== Sorting nexin-8 (snx8.L), Xenopus laevis ==

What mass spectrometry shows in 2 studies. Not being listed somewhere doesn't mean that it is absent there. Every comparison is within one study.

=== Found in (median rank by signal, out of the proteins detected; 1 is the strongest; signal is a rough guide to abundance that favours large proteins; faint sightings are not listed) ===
* oocytes [rank 2200 of 5100 (1 study)]

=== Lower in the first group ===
* Xenopus laevis A6-MCI kidney epithelial cells (inducible Multicilin) | dexamethasone (48 h) vs not induced | 2.1× (n=3)
* Xenopus laevis A6-MCI kidney epithelial cells (inducible Multicilin) | dexamethasone (72 h) vs not induced | 2.2× (n=3)